Protein content of mouse BV2 microglial cells across vehicle, MLN4924 and CSN5i-3 treatments (rows 1–123 of 2475)

BV2 is an immortalized mouse microglial cell line that keeps many traits of primary microglia. The cells were grown to confluence and treated for 6 hours with solvent, with MLN4924, which blocks the NEDDylation of cullin-RING ubiquitin ligases, or with CSN5i-3, which inhibits the deNEDDylase activity of the COP9 signalosome subunit CSN5. Whole-cell lysates from all conditions are pooled here to describe the general protein make-up of these cells.

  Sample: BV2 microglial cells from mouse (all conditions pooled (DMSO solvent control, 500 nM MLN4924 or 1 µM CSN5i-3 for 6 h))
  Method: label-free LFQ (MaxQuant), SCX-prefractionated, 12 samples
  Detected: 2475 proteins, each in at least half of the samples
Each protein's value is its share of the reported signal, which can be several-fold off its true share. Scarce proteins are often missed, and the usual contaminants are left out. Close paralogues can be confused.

{"Gene name": "Vim", "Accession": "P20152", "Protein": "Vimentin", "Abundance (%)": 5.7}
{"Gene name": "Actg1", "Accession": "P63260", "Protein": "Actin, cytoplasmic 2", "Abundance (%)": 4.1}
{"Gene name": "Hist1h2bp/H2bc12/H2bc4/…", "Accession": "Q8CGP2", "Protein": "Histone H2B type 1-P", "Abundance (%)": 2.9}
{"Gene name": "Gapdh", "Accession": "P16858", "Protein": "Glyceraldehyde-3-phosphate dehydrogenase", "Abundance (%)": 2.1}
{"Gene name": "H2ac20/Hist2h2aa1", "Accession": "Q64523", "Protein": "Histone H2A type 2-C", "Abundance (%)": 1.9}
{"Gene name": "Aldoa", "Accession": "P05064", "Protein": "Fructose-bisphosphate aldolase A", "Abundance (%)": 1.8}
{"Gene name": "Eef1a1", "Accession": "P10126", "Protein": "Elongation factor 1-alpha 1", "Abundance (%)": 1.6}
{"Gene name": "Arg1", "Accession": "Q61176", "Protein": "Arginase-1", "Abundance (%)": 1.6}
{"Gene name": "Eno1", "Accession": "P17182", "Protein": "Alpha-enolase", "Abundance (%)": 1.5}
{"Gene name": "Pgk1", "Accession": "P09411", "Protein": "Phosphoglycerate kinase 1", "Abundance (%)": 1.5}
{"Gene name": "Pkm", "Accession": "P52480", "Protein": "Pyruvate kinase PKM", "Abundance (%)": 1.5}
{"Gene name": "Ldha", "Accession": "P06151", "Protein": "L-lactate dehydrogenase A chain", "Abundance (%)": 1.4}
{"Gene name": "Hspa5", "Accession": "P20029", "Protein": "Endoplasmic reticulum chaperone BiP", "Abundance (%)": 1.3}
{"Gene name": "Hsp90ab1", "Accession": "P11499", "Protein": "Heat shock protein HSP 90-beta", "Abundance (%)": 1.2}
{"Gene name": "Ncl", "Accession": "P09405", "Protein": "Nucleolin", "Abundance (%)": 1.2}
{"Gene name": "Hspa8", "Accession": "P63017", "Protein": "Heat shock cognate 71 kDa protein", "Abundance (%)": 0.97}
{"Gene name": "Hspd1", "Accession": "P63038", "Protein": "60 kDa heat shock protein, mitochondrial", "Abundance (%)": 0.95}
{"Gene name": "Psap", "Accession": "E9PZ00", "Protein": "Prosaposin", "Abundance (%)": 0.81}
{"Gene name": "Pdia3", "Accession": "P27773", "Protein": "Protein disulfide-isomerase A3", "Abundance (%)": 0.79}
{"Gene name": "Hsp90aa1", "Accession": "P07901", "Protein": "Heat shock protein HSP 90-alpha", "Abundance (%)": 0.74}
{"Gene name": "Prdx1", "Accession": "P35700", "Protein": "Peroxiredoxin-1", "Abundance (%)": 0.73}
{"Gene name": "Lgals3", "Accession": "P16110", "Protein": "Galectin-3", "Abundance (%)": 0.61}
{"Gene name": "Eef2", "Accession": "P58252", "Protein": "Elongation factor 2", "Abundance (%)": 0.58}
{"Gene name": "Lgals1", "Accession": "P16045", "Protein": "Galectin-1", "Abundance (%)": 0.57}
{"Gene name": "Tpi1", "Accession": "P17751", "Protein": "Triosephosphate isomerase", "Abundance (%)": 0.54}
{"Gene name": "Calr", "Accession": "P14211", "Protein": "Calreticulin", "Abundance (%)": 0.51}
{"Gene name": "Atp5f1a", "Accession": "Q03265", "Protein": "ATP synthase F(1) complex subunit alpha, mitochondrial", "Abundance (%)": 0.51}
{"Gene name": "Atp5f1b", "Accession": "P56480", "Protein": "ATP synthase F(1) complex catalytic subunit beta, mitochondrial", "Abundance (%)": 0.51}
{"Gene name": "Tkt", "Accession": "P40142", "Protein": "Transketolase", "Abundance (%)": 0.5}
{"Gene name": "Mdh2", "Accession": "P08249", "Protein": "Malate dehydrogenase, mitochondrial", "Abundance (%)": 0.49}
{"Gene name": "Hsp90b1", "Accession": "P08113", "Protein": "Endoplasmin", "Abundance (%)": 0.47}
{"Gene name": "Rps16", "Accession": "P14131", "Protein": "Small ribosomal subunit protein uS9", "Abundance (%)": 0.46}
{"Gene name": "Lmna", "Accession": "P48678", "Protein": "Prelamin-A/C", "Abundance (%)": 0.46}
{"Gene name": "Ahnak", "Accession": "E9Q616", "Protein": "AHNAK nucleoprotein", "Abundance (%)": 0.45}
{"Gene name": "Tuba1b/Tuba4a", "Accession": "P05213", "Protein": "Tubulin alpha-1B chain", "Abundance (%)": 0.44}
{"Gene name": "Hspa9", "Accession": "P38647", "Protein": "Stress-70 protein, mitochondrial", "Abundance (%)": 0.43}
{"Gene name": "Rps27a", "Accession": "P62983", "Protein": "Ubiquitin-ribosomal protein eS31 fusion protein", "Abundance (%)": 0.42}
{"Gene name": "Phgdh", "Accession": "Q61753", "Protein": "D-3-phosphoglycerate dehydrogenase", "Abundance (%)": 0.42}
{"Gene name": "Cfl1", "Accession": "P18760", "Protein": "Cofilin-1", "Abundance (%)": 0.39}
{"Gene name": "Nme2", "Accession": "Q01768", "Protein": "Nucleoside diphosphate kinase B", "Abundance (%)": 0.38}
{"Gene name": "Hspe1", "Accession": "Q64433", "Protein": "10 kDa heat shock protein, mitochondrial", "Abundance (%)": 0.38}
{"Gene name": "Pgam1", "Accession": "Q9DBJ1", "Protein": "Phosphoglycerate mutase 1", "Abundance (%)": 0.38}
{"Gene name": "Ahnak2", "Accession": "A0A7N9VR94", "Protein": "AHNAK nucleoprotein 2", "Abundance (%)": 0.38}
{"Gene name": "Msn", "Accession": "P26041", "Protein": "Moesin", "Abundance (%)": 0.37}
{"Gene name": "Rps3", "Accession": "P62908", "Protein": "Small ribosomal subunit protein uS3", "Abundance (%)": 0.36}
{"Gene name": "Mif", "Accession": "P34884", "Protein": "Macrophage migration inhibitory factor", "Abundance (%)": 0.36}
{"Gene name": "Fabp5", "Accession": "Q05816", "Protein": "Fatty acid-binding protein 5", "Abundance (%)": 0.36}
{"Gene name": "Gsn", "Accession": "P13020", "Protein": "Gelsolin", "Abundance (%)": 0.34}
{"Gene name": "Anxa2", "Accession": "P07356", "Protein": "Annexin A2", "Abundance (%)": 0.34}
{"Gene name": "Tubb4b/Tubb4a", "Accession": "P68372", "Protein": "Tubulin beta-4B chain", "Abundance (%)": 0.34}
{"Gene name": "H4c1", "Accession": "P62806", "Protein": "Histone H4", "Abundance (%)": 0.33}
{"Gene name": "Cltc", "Accession": "Q68FD5", "Protein": "Clathrin heavy chain 1", "Abundance (%)": 0.33}
{"Gene name": "Npm1", "Accession": "Q61937", "Protein": "Nucleophosmin", "Abundance (%)": 0.33}
{"Gene name": "P4hb", "Accession": "P09103", "Protein": "Protein disulfide-isomerase", "Abundance (%)": 0.33}
{"Gene name": "Rpsa", "Accession": "P14206", "Protein": "Small ribosomal subunit protein uS2", "Abundance (%)": 0.32}
{"Gene name": "Capg", "Accession": "P24452", "Protein": "Macrophage-capping protein", "Abundance (%)": 0.31}
{"Gene name": "Slc25a4", "Accession": "P48962", "Protein": "ADP/ATP translocase 1", "Abundance (%)": 0.31}
{"Gene name": "Ctsd", "Accession": "P18242", "Protein": "Cathepsin D", "Abundance (%)": 0.31}
{"Gene name": "Anxa4", "Accession": "P97429", "Protein": "Annexin A4", "Abundance (%)": 0.31}
{"Gene name": "Rpl4", "Accession": "Q9D8E6", "Protein": "Large ribosomal subunit protein uL4", "Abundance (%)": 0.31}
{"Gene name": "Rps4x", "Accession": "P62702", "Protein": "Small ribosomal subunit protein eS4", "Abundance (%)": 0.3}
{"Gene name": "Rplp0", "Accession": "P14869", "Protein": "Large ribosomal subunit protein uL10", "Abundance (%)": 0.29}
{"Gene name": "Eef1g", "Accession": "Q9D8N0", "Protein": "Elongation factor 1-gamma", "Abundance (%)": 0.28}
{"Gene name": "Ywhae", "Accession": "P62259", "Protein": "14-3-3 protein epsilon", "Abundance (%)": 0.28}
{"Gene name": "Rplp2", "Accession": "P99027", "Protein": "Large ribosomal subunit protein P2", "Abundance (%)": 0.28}
{"Gene name": "Rps9", "Accession": "Q6ZWN5", "Protein": "Small ribosomal subunit protein uS4", "Abundance (%)": 0.27}
{"Gene name": "Hnrnpk", "Accession": "P61979", "Protein": "Heterogeneous nuclear ribonucleoprotein K", "Abundance (%)": 0.27}
{"Gene name": "Rpl7a", "Accession": "P12970", "Protein": "Large ribosomal subunit protein eL8", "Abundance (%)": 0.26}
{"Gene name": "Rnh1", "Accession": "Q91VI7", "Protein": "Ribonuclease inhibitor", "Abundance (%)": 0.26}
{"Gene name": "Hnrnpa2b1", "Accession": "O88569", "Protein": "Heterogeneous nuclear ribonucleoproteins A2/B1", "Abundance (%)": 0.26}
{"Gene name": "Ywhaz", "Accession": "P63101", "Protein": "14-3-3 protein zeta/delta", "Abundance (%)": 0.26}
{"Gene name": "Lcp1", "Accession": "Q61233", "Protein": "Plastin-2", "Abundance (%)": 0.25}
{"Gene name": "Rps3a", "Accession": "P97351", "Protein": "Small ribosomal subunit protein eS1", "Abundance (%)": 0.25}
{"Gene name": "Ran/Rasl2-9", "Accession": "P62827", "Protein": "GTP-binding nuclear protein Ran", "Abundance (%)": 0.25}
{"Gene name": "Ppia", "Accession": "P17742", "Protein": "Peptidyl-prolyl cis-trans isomerase A", "Abundance (%)": 0.24}
{"Gene name": "Rps25", "Accession": "P62852", "Protein": "Small ribosomal subunit protein eS25", "Abundance (%)": 0.24}
{"Gene name": "Pdia4", "Accession": "P08003", "Protein": "Protein disulfide-isomerase A4", "Abundance (%)": 0.24}
{"Gene name": "Eif4a1", "Accession": "P60843", "Protein": "Eukaryotic initiation factor 4A-I", "Abundance (%)": 0.24}
{"Gene name": "Chil3", "Accession": "O35744", "Protein": "Chitinase-like protein 3", "Abundance (%)": 0.24}
{"Gene name": "Rps2", "Accession": "P25444", "Protein": "Small ribosomal subunit protein uS5", "Abundance (%)": 0.23}
{"Gene name": "Cct3", "Accession": "P80318", "Protein": "T-complex protein 1 subunit gamma", "Abundance (%)": 0.23}
{"Gene name": "Got2", "Accession": "P05202", "Protein": "Aspartate aminotransferase, mitochondrial", "Abundance (%)": 0.23}
{"Gene name": "Rps12", "Accession": "P63323", "Protein": "Small ribosomal subunit protein eS12", "Abundance (%)": 0.23}
{"Gene name": "Cse1l", "Accession": "Q9ERK4", "Protein": "Exportin-2", "Abundance (%)": 0.23}
{"Gene name": "Rpl6", "Accession": "P47911", "Protein": "Large ribosomal subunit protein eL6", "Abundance (%)": 0.22}
{"Gene name": "Atp6v1a", "Accession": "P50516", "Protein": "V-type proton ATPase catalytic subunit A", "Abundance (%)": 0.21}
{"Gene name": "Rps19", "Accession": "Q9CZX8", "Protein": "Small ribosomal subunit protein eS19", "Abundance (%)": 0.21}
{"Gene name": "Rps14", "Accession": "P62264", "Protein": "Small ribosomal subunit protein uS11", "Abundance (%)": 0.21}
{"Gene name": "Rpl3", "Accession": "P27659", "Protein": "Large ribosomal subunit protein uL3", "Abundance (%)": 0.21}
{"Gene name": "Cct6a", "Accession": "P80317", "Protein": "T-complex protein 1 subunit zeta", "Abundance (%)": 0.21}
{"Gene name": "Rps18", "Accession": "P62270", "Protein": "Small ribosomal subunit protein uS13", "Abundance (%)": 0.21}
{"Gene name": "Hnrnpu", "Accession": "Q8VEK3", "Protein": "Heterogeneous nuclear ribonucleoprotein U", "Abundance (%)": 0.21}
{"Gene name": "Aldh2", "Accession": "P47738", "Protein": "Aldehyde dehydrogenase, mitochondrial", "Abundance (%)": 0.21}
{"Gene name": "Hspa4", "Accession": "Q61316", "Protein": "Heat shock 70 kDa protein 4", "Abundance (%)": 0.2}
{"Gene name": "Rpl11", "Accession": "Q9CXW4", "Protein": "Large ribosomal subunit protein uL5", "Abundance (%)": 0.2}
{"Gene name": "Rps20", "Accession": "P60867", "Protein": "Small ribosomal subunit protein uS10", "Abundance (%)": 0.2}
{"Gene name": "Cct8", "Accession": "P42932", "Protein": "T-complex protein 1 subunit theta", "Abundance (%)": 0.19}
{"Gene name": "Ctsz", "Accession": "Q9WUU7", "Protein": "Cathepsin Z", "Abundance (%)": 0.19}
{"Gene name": "Atp6v1b2", "Accession": "P62814", "Protein": "V-type proton ATPase subunit B, brain isoform", "Abundance (%)": 0.19}
{"Gene name": "Dync1h1", "Accession": "Q9JHU4", "Protein": "Cytoplasmic dynein 1 heavy chain 1", "Abundance (%)": 0.19}
{"Gene name": "Cct2", "Accession": "P80314", "Protein": "T-complex protein 1 subunit beta", "Abundance (%)": 0.18}
{"Gene name": "Iqgap1", "Accession": "Q9JKF1", "Protein": "Ras GTPase-activating-like protein IQGAP1", "Abundance (%)": 0.18}
{"Gene name": "Rps8", "Accession": "P62242", "Protein": "Small ribosomal subunit protein eS8", "Abundance (%)": 0.18}
{"Gene name": "H1-2", "Accession": "P15864", "Protein": "Histone H1.2", "Abundance (%)": 0.18}
{"Gene name": "Rpl8", "Accession": "P62918", "Protein": "Large ribosomal subunit protein uL2", "Abundance (%)": 0.18}
{"Gene name": "Pa2g4", "Accession": "P50580", "Protein": "Proliferation-associated protein 2G4", "Abundance (%)": 0.17}
{"Gene name": "Pfn1", "Accession": "P62962", "Protein": "Profilin-1", "Abundance (%)": 0.17}
{"Gene name": "Rpl7", "Accession": "P14148", "Protein": "Large ribosomal subunit protein uL30", "Abundance (%)": 0.17}
{"Gene name": "Flna", "Accession": "Q8BTM8", "Protein": "Filamin-A", "Abundance (%)": 0.17}
{"Gene name": "Tpm3", "Accession": "P21107", "Protein": "Tropomyosin alpha-3 chain", "Abundance (%)": 0.17}
{"Gene name": "Rps5", "Accession": "P97461", "Protein": "Small ribosomal subunit protein uS7", "Abundance (%)": 0.17}
{"Gene name": "Got1", "Accession": "P05201", "Protein": "Aspartate aminotransferase, cytoplasmic", "Abundance (%)": 0.16}
{"Gene name": "Basp1", "Accession": "Q91XV3", "Protein": "Brain acid soluble protein 1", "Abundance (%)": 0.16}
{"Gene name": "Rpl18", "Accession": "P35980", "Protein": "Large ribosomal subunit protein eL18", "Abundance (%)": 0.16}
{"Gene name": "Rpl10/Rpl10l", "Accession": "Q6ZWV3", "Protein": "Large ribosomal subunit protein uL16", "Abundance (%)": 0.16}
{"Gene name": "Vcp", "Accession": "Q01853", "Protein": "Transitional endoplasmic reticulum ATPase", "Abundance (%)": 0.16}
{"Gene name": "Eef1d", "Accession": "P57776", "Protein": "Elongation factor 1-delta", "Abundance (%)": 0.16}
{"Gene name": "Cct5", "Accession": "P80316", "Protein": "T-complex protein 1 subunit epsilon", "Abundance (%)": 0.16}
{"Gene name": "Pabpc1", "Accession": "P29341", "Protein": "Polyadenylate-binding protein 1", "Abundance (%)": 0.16}
{"Gene name": "Ctsa", "Accession": "P16675", "Protein": "Lysosomal protective protein", "Abundance (%)": 0.16}
{"Gene name": "Pdia6", "Accession": "Q922R8", "Protein": "Protein disulfide-isomerase A6", "Abundance (%)": 0.16}
{"Gene name": "Gpi", "Accession": "P06745", "Protein": "Glucose-6-phosphate isomerase", "Abundance (%)": 0.16}
{"Gene name": "Taldo1", "Accession": "Q93092", "Protein": "Transaldolase", "Abundance (%)": 0.15}

The most abundant proteins are typical of cultured cells: vimentin, cytoplasmic actin, histones, glycolytic enzymes, translation factors and chaperones. Arginase-1, galectin-3 and prosaposin also rank highly, which fits a myeloid, macrophage-like cell. NADPH oxidase components such as neutrophil cytosol factors 2 and 4 are detected at lower levels.